# Rpl7-ps3 – Ab2-073 in Rattus norvegicus

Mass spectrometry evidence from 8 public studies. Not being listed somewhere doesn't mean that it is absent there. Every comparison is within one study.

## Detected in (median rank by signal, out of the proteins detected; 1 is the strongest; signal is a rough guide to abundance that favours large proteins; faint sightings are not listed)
* NR8383 cells; #99 of 6000 (1 study)
* submandibular gland; #340 of 4700 (1 study)
* lung; #550 of 7600 (2 studies, 350 to 750)
* skeletal muscle; #570 of 3400 (1 study)
* testis; #890 of 4400 (2 studies, 520 to 1300)
* brain; #1800 of 3900 (1 study)
* frontal cortex; #2200 of 4800 (1 study)
* neurointermediate lobe of pituitary; #3200 of 7000 (1 study)

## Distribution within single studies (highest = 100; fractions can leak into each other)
* kidney 100, testis 68, skeletal muscle 60, lung 42

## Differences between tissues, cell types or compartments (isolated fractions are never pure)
* lung vs kidney, in Rattus norvegicus: 2.5x lower (n=4)
* leg muscle vs kidney, in Rattus norvegicus: 1.5x lower (n=4)